OsJ_18429 (RING-type E3 ubiquitin transferase), Oryza sativa [B9FPF5]

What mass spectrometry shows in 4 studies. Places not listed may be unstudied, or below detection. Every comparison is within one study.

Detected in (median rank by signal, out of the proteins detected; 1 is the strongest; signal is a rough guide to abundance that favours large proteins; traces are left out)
cultured cells; rank 710 of 1900 (1 study)
seed; rank 2100 of 6000 (1 study)
leaf; rank 3200 of 7700 (2 studies, 2600 to 3800)

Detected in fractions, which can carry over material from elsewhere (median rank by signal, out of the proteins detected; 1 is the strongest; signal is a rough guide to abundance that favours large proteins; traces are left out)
leaf sheath, plasma membrane; rank 160 of 1900 (1 study)